# Proteome of CHO DP-12 cells given concentrated hyperosmotic feed versus control medium, day 8 of fed-batch culture

Antibody-producing Chinese hamster ovary DP-12 cells were grown in fed-batch culture. On days 3 to 6 they were given either a highly concentrated glucose-rich feed, which raised osmolality to about 545 mOsm/kg, or plain supplemented medium. Hyperosmotic stress makes these cells stop dividing and grow much larger. This comparison is at day 8, when control cultures are stationary and starting to run short of glucose.

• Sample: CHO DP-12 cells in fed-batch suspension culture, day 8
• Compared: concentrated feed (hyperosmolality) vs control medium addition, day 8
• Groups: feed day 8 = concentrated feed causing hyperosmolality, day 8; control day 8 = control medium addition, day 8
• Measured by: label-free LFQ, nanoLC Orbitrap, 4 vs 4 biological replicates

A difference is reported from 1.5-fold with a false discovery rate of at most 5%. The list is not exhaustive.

Of 1113 proteins tested, 81 were higher and 78 lower in “feed day 8” than in “control day 8”.

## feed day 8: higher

| gene | name | factor | consistent replicates |
| --- | --- | --- | --- |
| H671_1g3742 | Cornifin-A-like protein | 26-fold | 4/4 |
| Gpx1 | Glutathione peroxidase | 11-fold | 4/4 |
| I79_001876 | Ribosome-binding protein 1 | 9.2-fold | 4/4 |
| ctsz | Cathepsin Z | 4.1-fold | 4/4 |
| I79_010649 | E3 SUMO-protein ligase RanBP2 | 4-fold | 4/4 |
| Ssbp1 | Single-stranded DNA-binding protein, mitochondrial | 2.9-fold | 4/4 |
| I79_009926 | Aldose reductase | 2.9-fold | 4/4 |
| I79_016283 | Pleckstrin-likey-like domain family B member 3 | 2.7-fold | 3/3 |
| CgPICR_021359 | ETHE1 | 2.6-fold | 4/4 |
| Mesdc2 | LDLR chaperone MESD | 2.5-fold | 4/4 |
| I79_021290 | Septin-11 | 2.5-fold | 4/4 |
| Ewsr1 | Uncharacterized protein | 2.4-fold | 4/4 |
| I79_021396 | Isovaleryl-CoA dehydrogenase, mitochondrial | 2.3-fold | 4/4 |
| Acadvl | Very long-chain specific acyl-CoA dehydrogenase, mitochondrial | 2.3-fold | 4/4 |
| I79_013109 | UDP-N-acetylhexosamine pyrophosphorylase | 2.2-fold | 4/4 |
| SUCLA2 | Succinate--CoA ligase | 2.1-fold | 4/4 |
| I79_018158 | Glutathione S-transferase P 2 | 2.1-fold | 4/4 |
| CgPICR_020968 | VASP | 2-fold | 4/4 |
| Akr1a1 | Aldo-keto reductase family 1 member A1 | 2-fold | 4/4 |
| Grpel1 | GrpE protein homolog | 2-fold | 4/4 |
| I79_007947 | Hydroxyacylglutathione hydrolase, mitochondrial | 2-fold | 4/4 |
| Wdr61 | WD repeat-containing protein 61 | 2-fold | 4/4 |
| CgPICR_020079 | Dihydrolipoyl dehydrogenase | 2-fold | 4/4 |
| H671_21527 | Protein ETHE1 | 2-fold | 4/4 |
| Ldlr |  | 2-fold | 4/4 |
| I79_009418 | Dihydrolipoamide acetyltransferase component of pyruvate dehydrogenase complex | 2-fold | 4/4 |
| I79_020107 | Hypoxia up-regulated protein 1 | 1.9-fold | 4/4 |
| H671_3g10221 | Elongation factor Tu | 1.9-fold | 4/4 |
| TSFM | Elongation factor Ts, mitochondrial | 1.9-fold | 4/4 |
| I79_007263 | Malate dehydrogenase | 1.9-fold | 4/4 |
| I79_023509 | Aconitate hydratase, mitochondrial | 1.9-fold | 4/4 |
| G3bp2 | Ras GTPase-activating protein-binding protein 2 | 1.8-fold | 4/4 |
| I79_003570 | Isocitrate dehydrogenase [NAD] subunit, mitochondrial | 1.8-fold | 4/4 |
| H671_4g12038 | Short-chain specific acyl-CoA dehydrogenase | 1.8-fold | 4/4 |
| Nop58 | NOP58 | 1.8-fold | 4/4 |
| H671_1g2646 | Procollagen galactosyltransferase 1 | 1.8-fold | 4/4 |
| P4ha1 | Prolyl 4-hydroxylase subunit alpha-1 | 1.8-fold | 4/4 |
| CgPICR_002480 | Citrate synthase | 1.8-fold | 4/4 |
| Npc2 | NPC intracellular cholesterol transporter 2 | 1.8-fold | 4/4 |
| CgPICR_002731 |  | 1.8-fold | 4/4 |
| CgPICR_012698 |  | 1.8-fold | 4/4 |
| I79_002545 | Trifunctional enzyme subunit alpha, mitochondrial | 1.8-fold | 4/4 |
| I79_009139 | Stress-70 protein, mitochondrial | 1.8-fold | 4/4 |
| Hmgcl |  | 1.8-fold | 4/4 |
| CgPICR_007649 | Proteasome subunit beta | 1.8-fold | 4/4 |
| Rangap1 | Ran GTPase-activating protein 1 | 1.7-fold | 4/4 |
| I79_000908 | Phosphoacetylglucosamine mutase | 1.7-fold | 4/4 |
| H671_xg20529 | 3-hydroxyacyl-CoA dehydrogenase type-2 | 1.7-fold | 4/4 |
| I79_024609 | Carnitine O-acetyltransferase | 1.7-fold | 4/4 |
| Psph | Phosphoserine phosphatase | 1.7-fold | 4/4 |
| I79_003681 | Cathepsin B | 1.7-fold | 4/4 |
| I79_004785 | Septin-9 | 1.7-fold | 4/4 |
| I79_024686 | UPF0586 protein C9orf41-like | 1.7-fold | 4/4 |
| I79_021963 | Aldose reductase-related protein 2 | 1.7-fold | 4/4 |
| H671_5g14782 | Heat shock-related protein 2 | 1.7-fold | 4/4 |
| I79_000083 | Isoleucyl-tRNA synthetase, mitochondrial | 1.7-fold | 4/4 |
| I79_001795 | ADP-sugar pyrophosphatase | 1.7-fold | 4/4 |
| Nop56 | Nucleolar protein 56 | 1.7-fold | 4/4 |
| I79_024849 | 26S proteasome non-ATPase regulatory subunit 5 | 1.6-fold | 4/4 |
| H671_8g19557 | Protein disulfide-isomerase | 1.6-fold | 4/4 |
| Metap2 | Methionine aminopeptidase 2 | 1.6-fold | 4/4 |
| I79_015184 | Serine hydroxymethyltransferase | 1.6-fold | 4/4 |
| I79_013731 | Myb-binding protein 1A | 1.6-fold | 4/4 |
| CgPICR_006396 | HADHB | 1.6-fold | 4/4 |
| Hsp90b1 | Endoplasmin | 1.6-fold | 4/4 |
| I79_017410 | Prosaposin | 1.6-fold | 4/4 |
| Myg1 | UPF0160 protein MYG1, mitochondrial | 1.6-fold | 4/4 |
| H671_2g6218 | Phospholipase A-2-activating protein | 1.6-fold | 4/4 |
| Myh10 | Myosin-10 | 1.6-fold | 4/4 |
| Idh2 | Isocitrate dehydrogenase | 1.6-fold | 4/4 |
| LOC100754041 | Coiled-coil-helix-coiled-coil-helix domain-containing protein 2 | 1.6-fold | 4/4 |
| I79_012331 | Clusterin | 1.6-fold | 4/4 |
| Pdap1 | 28 kDa heat-and acid-stable phosphoprotein | 1.6-fold | 4/4 |
| I79_022367 | Nucleobindin-2 | 1.6-fold | 4/4 |
| CgPICR_005558 | Aspartate aminotransferase | 1.5-fold | 4/4 |
| Dstn | Destrin | 1.5-fold | 4/4 |
| CgPICR_000418 | ACADL | 1.5-fold | 4/4 |

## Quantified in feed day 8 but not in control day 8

| gene name | protein | replicates detected |
| --- | --- | --- |
| I79_018246 | C-X-C motif chemokine | 4/4 |
| H671_1g3499 | Lamina-associated polypeptide 2, isoforms beta/delta/epsilon/gamma | 4/4 |
| H671_3g8568 | Nuclear mitotic apparatus protein 1 | 4/4 |
| Mta2 | Metastasis-associated protein MTA2 | 4/4 |

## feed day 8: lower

| gene | protein | factor | consistent replicates |
| --- | --- | --- | --- |
| I79_001432 | Complement C1r-A subcomponent | 18-fold | 4/4 |
| I79_010471 | Metallothionein | 14-fold | 3/3 |
| CgPICR_015988 | COL6A1 | 6.8-fold | 4/4 |
| I79_004150 | Tubulointerstitial nephritis antigen-like | 5.6-fold | 4/4 |
| CgPICR_014501 | NOTCH2NL | 4.4-fold | 2/2 |
| H671_xg20290 | Ubiquilin-2-like protein | 3.7-fold | 2/2 |
| I79_023037 | Protein CTLA-2-beta | 3.7-fold | 4/4 |
| CgPICR_007295 |  | 3.6-fold | 4/4 |
| Gsn | Gelsolin | 3.3-fold | 3/3 |
| H671_3g9664 | Neuroblast differentiation-associated protein AHNAK-like protein | 3.2-fold | 4/4 |
| I79_023780 | ADP-ribosylation factor-binding protein GGA2 | 3-fold | 2/2 |
| Plin4 | Perilipin-4 | 3-fold | 4/4 |
| Hat1 | Histone acetyltransferase type B catalytic subunit | 3-fold | 4/4 |
| I79_009858 | Laminin subunit alpha-5 | 2.9-fold | 4/4 |
| I79_022702 | ATP-dependent RNA helicase DDX19A | 2.8-fold | 2/2 |
| Mcm2 | DNA helicase | 2.7-fold | 4/4 |
| I79_021281 | von Willebrand factor A domain-containing protein 5A | 2.7-fold | 4/4 |
| Sparc | SPARC | 2.6-fold | 3/3 |
| Uap1l1 | UDP-N-acetylhexosamine pyrophosphorylase-like protein 1 | 2.6-fold | 4/4 |
| CgPICR_005199 | E3 ubiquitin-protein ligase | 2.5-fold | 2/2 |
| Sptbn1 | Spectrin beta chain, brain 1 isoform 1 | 2.5-fold | 3/3 |
| I79_001159 | A-kinase anchor protein 12 | 2.5-fold | 3/3 |
| CgPICR_009377 |  | 2.4-fold | 4/4 |
| Srsf6 | Serine and arginine-rich splicing factor 6 | 2.4-fold | 4/4 |
| Raly | RNA-binding protein Raly-like protein | 2.3-fold | 4/4 |
| Mcm4 | DNA helicase | 2.3-fold | 4/4 |
| CgPICR_010203 | Transgelin | 2.2-fold | 4/4 |
| I79_001389 | Condensin complex subunit 1 | 2.2-fold | 4/4 |
| I79_018113 | Nidogen-1 | 2.1-fold | 4/4 |
| Hexim1 | Hexamethylene bis-acetamide inducible 1 | 2.1-fold | 4/4 |
| I79_017574 | Caspase-1 | 2.1-fold | 3/3 |
| Eef1d | Elongation factor 1-delta | 2.1-fold | 4/4 |
| H671_4g11616 | Huntingtin-interacting protein 1 isoform 1 | 2.1-fold | 2/2 |
| Mcm5 | DNA helicase | 2.1-fold | 4/4 |
| LOC113835578 | tRNA-splicing endonuclease subunit SEN15 | 2-fold | 2/2 |
| H671_1g1151 | Regulator of nonsense transcripts 1 | 2-fold | 4/4 |
| I79_004459 | NF-kappa-B inhibitor-like protein 2 | 2-fold | 2/2 |
| Cops7a | COP9 signalosome complex subunit 7a | 2-fold | 2/2 |
| H671_20914 | Calpain small subunit 1-like protein | 2-fold | 3/3 |
| Hmgcs1 | 3-hydroxy-3-methylglutaryl coenzyme A synthase | 2-fold | 4/4 |
| Eif3g | Eukaryotic translation initiation factor 3 subunit G | 1.9-fold | 4/4 |
| CgPICR_009798 | Leukocyte elastase inhibitor A | 1.9-fold | 4/4 |
| CgPICR_014506 | D-3-phosphoglycerate dehydrogenase | 1.9-fold | 4/4 |
| Kpna2 | Importin subunit alpha | 1.9-fold | 4/4 |
| Eif4g1 | Eukaryotic translation initiation factor 4 gamma 1 | 1.9-fold | 4/4 |
| Mapk14 | Mitogen-activated protein kinase | 1.9-fold | 4/4 |
| I79_011612 | Glycylpeptide N-tetradecanoyltransferase 1 | 1.9-fold | 4/4 |
| Eef1b2 | Elongation factor 1-beta | 1.9-fold | 4/4 |
| CgPICR_000845 | DHX9 | 1.8-fold | 4/4 |
| CgPICR_012165 | Acetoacetyl-CoA synthetase | 1.8-fold | 4/4 |
| I79_004301 | 26S proteasome non-ATPase regulatory subunit 9 | 1.8-fold | 4/4 |
| Bzw1 | Aldehyde oxidase | 1.8-fold | 4/4 |
| Pcna | Proliferating cell nuclear antigen | 1.8-fold | 4/4 |
| Rbm17 | Splicing factor 45 | 1.7-fold | 3/3 |
| CgPICR_008589 | Fumarylacetoacetase | 1.7-fold | 4/4 |
| CIAPIN1 | Anamorsin | 1.7-fold | 3/3 |
| I79_010006 | Annexin | 1.7-fold | 3/3 |
| CgPICR_012604 |  | 1.7-fold | 4/4 |
| Rela | Transcription factor p65 | 1.7-fold | 4/4 |
| I79_015301 | Nidogen-1 | 1.7-fold | 4/4 |
| Anxa6 | Annexin | 1.7-fold | 4/4 |
| Snx9 | Sorting nexin | 1.7-fold | 4/4 |
| Blmh | Bleomycin hydrolase | 1.7-fold | 4/4 |
| I79_012342 | Dihydropyrimidinase-related protein 2 | 1.6-fold | 4/4 |
| Cndp2 | Cytosolic non-specific dipeptidase | 1.6-fold | 4/4 |
| H671_3g10393 | Annexin | 1.6-fold | 4/4 |
| Galk1 | Galactokinase | 1.5-fold | 4/4 |
| Strap | Serine-threonine kinase receptor-associated protein | 1.5-fold | 4/4 |
| Mvp |  | 1.5-fold | 4/4 |
| Pxdn | Peroxidasin-like | 1.5-fold | 4/4 |
| I79_018538 | Galectin | 1.5-fold | 4/4 |

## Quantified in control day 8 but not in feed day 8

| gene | name | replicates detected |
| --- | --- | --- |
| I79_019528 | PRUNE2 | 4/4 |
| CgPICR_019938 |  | 4/4 |
| Stat1 | Signal transducer and activator of transcription | 4/4 |
| I79_003599 | Chondroitin sulfate proteoglycan 4 | 4/4 |
| Cnn2 | Calponin | 4/4 |
| CgPICR_020542 | Nucleoside diphosphate kinase | 4/4 |
| H671_1g1054 | DNA-directed RNA polymerase subunit beta | 4/4 |

Cornifin-A-like protein and glutathione peroxidase 1 show the strongest increases. They are joined by mitochondrial fatty-acid oxidation and TCA-cycle enzymes (ACADVL, SUCLA2, citrate synthase, dihydrolipoyl dehydrogenase), which fits increased mitochondrial activity. Replication and proliferation proteins (MCM2, MCM4, PCNA, condensin subunit 1) decrease, as do extracellular-matrix proteins such as COL6A1, SPARC and laminin alpha-5, consistent with the arrest of growth in the fed cultures. Glucose limitation in the control cultures may also contribute to the differences.